Canis lupus CRYAB, Alpha(B)-crystallin [A0A5F4DEX9]

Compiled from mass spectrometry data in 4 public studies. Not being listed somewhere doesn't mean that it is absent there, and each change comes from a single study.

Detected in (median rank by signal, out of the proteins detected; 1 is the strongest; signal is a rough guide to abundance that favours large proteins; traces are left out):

* endothelial colony-forming cells: rank 260 of 7200 (1 study)
* mammary tumor: rank 360 of 2000 (1 study)
* SI-6 cells (Canis lupus familiaris with Influenza A virus): rank 350 of 1300 (1 study)
* MDCK cells (Canis lupus familiaris with Influenza A virus): rank 580 of 1300 (1 study)

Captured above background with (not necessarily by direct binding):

* streptavidin pull-downs of APEX2 proximity-labelled proteins from MDCK-II cells; Pals1-APEX2-EGFP (0 min) vs NES-APEX2 control: 4.2-fold (n=4)